# 2-oxoglutarate dehydrogenase, E1 component (At5g65750) in Arabidopsis thaliana [AT5G65750]

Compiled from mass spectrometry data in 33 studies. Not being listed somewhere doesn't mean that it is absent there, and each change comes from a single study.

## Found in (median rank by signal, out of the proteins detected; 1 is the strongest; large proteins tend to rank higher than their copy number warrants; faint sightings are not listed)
- leaf epidermis  #170 of 3700 (1 study)
- leaf epidermis (Arabidopsis thaliana with Fusarium graminearum)  #340 of 3600 (1 study)
- cell suspension culture  #520 of 4800 (1 study)
- cultured cells  #750 of 5100 (2 studies, 430 to 1100)
- dry seed  #670 of 2800 (1 study)
- seed  #580 of 1000 (1 study)
- seedling  #1400 of 4900 (10 studies, middle half 1200 to 2200)
- whole plant  #1400 of 4500 (4 studies, 1400 to 2300)
- leaf  #1400 of 3200 (4 studies, 1100 to 1500)
- root  #2200 of 6600 (5 studies, 1100 to 3800)
- shoot  #2800 of 6100 (2 studies, 2400 to 3300)

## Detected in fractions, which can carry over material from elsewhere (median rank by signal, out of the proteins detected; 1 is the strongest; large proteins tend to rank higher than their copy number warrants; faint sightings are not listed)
- pollen, mitochondria  #180 of 880 (1 study)

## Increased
- 150 mM NaCl for 2 days vs untreated, in Col-0 — seedlings of Arabidopsis thaliana Col-0 — 2.5x (n=3)
- snap33-1 mutant vs wild type — 12-day-old Arabidopsis thaliana seedlings — 1.5x (n=3)
- carbon starvation vs control with carbon — Arabidopsis thaliana Col-0 plants — 1.6x (n=4)
- nitrogen starvation vs control with nitrogen — Arabidopsis thaliana Col-0 plants — 1.7x (n=4)
- carbon starvation vs control with carbon, in atg5 knockout — Arabidopsis thaliana plants — 1.6x (n=4)
- nitrogen starvation vs control with nitrogen, in atg5 knockout — Arabidopsis thaliana plants — 1.5x (n=4); this study has 3 more such comparisons

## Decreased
- pNHP1 line vs wild type — leaves of 28-day-old Arabidopsis thaliana plants — 1.6x (n=3)

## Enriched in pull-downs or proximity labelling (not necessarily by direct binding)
- MTF BirA mitochondrial pull-down vs wild-type control pull-down — streptavidin pull-downs of mitochondria from Arabidopsis thaliana root cell cultures — 2.5x (n=3)
- mRACE pull-down of MTF-labelled mitochondria vs wild-type negative control, root cultures — mRACE affinity purifications from Arabidopsis thaliana root cultures — 2.5x (n=3)
- mRACE pull-down of MTF-labelled mitochondria vs wild-type negative control, seedlings — mRACE affinity purifications from seedlings of Arabidopsis thaliana — 2.3x (n=4)
- Turbo-FMT pull-down vs Turbo-YFP pull-down — streptavidin pull-downs of biotinylated proteins from Arabidopsis thaliana seedlings — quantified only in Turbo-FMT (n=3)